Macaca mulatta DSC2 (Desmocollin 2)

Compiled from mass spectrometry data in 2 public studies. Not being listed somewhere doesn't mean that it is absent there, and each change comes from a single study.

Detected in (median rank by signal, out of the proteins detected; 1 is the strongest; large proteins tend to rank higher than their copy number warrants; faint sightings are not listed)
  spleen	no. 510 of 6400 (1 study)
  pituitary gland	no. 1200 of 7200 (1 study)
  ileocecum	no. 1000 of 5300 (1 study)
  thymus	no. 1200 of 6800 (1 study)
  lung	no. 1700 of 6200 (1 study)
  skin of back	no. 1600 of 5300 (1 study)
  duodenum	no. 1700 of 5900 (1 study)
  fallopian tube	no. 2100 of 6400 (1 study)
  cecum	no. 2300 of 6500 (1 study)
  heart	no. 1800 of 3300 (1 study)
  frontal pole	no. 2700 of 6000 (1 study)
  femoral artery	no. 2100 of 3500 (1 study)
  uterus	no. 2400 of 4800 (1 study)
  thyroid gland	no. 2600 of 5000 (1 study)
  facial skin	no. 2200 of 3400 (1 study)
  stomach	no. 3300 of 6600 (1 study)
  pancreas	no. 3200 of 5300 (1 study)

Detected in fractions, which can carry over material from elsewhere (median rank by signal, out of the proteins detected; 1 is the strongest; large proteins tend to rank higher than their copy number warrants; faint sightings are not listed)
  amniotic fluid, depleted of abundant proteins	no. 370 of 1300 (1 study)